## MSP1 (Merozoite surface protein 1), Plasmodium falciparum

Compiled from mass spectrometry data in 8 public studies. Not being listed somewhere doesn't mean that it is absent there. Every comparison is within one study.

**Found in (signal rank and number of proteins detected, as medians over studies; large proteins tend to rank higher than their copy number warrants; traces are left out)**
- cultured cells: #140 of 3500 (3 studies, 10 to 190)
- gametocytes: #240 of 3300 (2 studies, 59 to 420)
- asexual blood stage (Plasmodium falciparum with Homo sapiens): #380 of 5900 (1 study)
- ookinetes: #410 of 1400 (1 study)

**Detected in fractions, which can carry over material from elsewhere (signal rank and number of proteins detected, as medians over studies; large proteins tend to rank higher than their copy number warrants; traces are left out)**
- gametocytes, 35-45% sucrose fraction: #62 of 1700 (1 study)
- gametocytes, 45-60% sucrose fraction: #65 of 1700 (1 study)

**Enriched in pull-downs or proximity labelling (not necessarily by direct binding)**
- HA-tagged CyRPA pull-down vs untagged control, both DSP crosslinked [anti-HA immunoprecipitates from saponin-lysed Plasmodium falciparum 3D7 schizonts grown in human erythrocytes]: 9.9× (n=3)
- HA-tagged PfRh5 pull-down vs untagged control, both DSP crosslinked [anti-HA immunoprecipitates from saponin-lysed Plasmodium falciparum 3D7 schizonts grown in human erythrocytes]: 21× (n=3)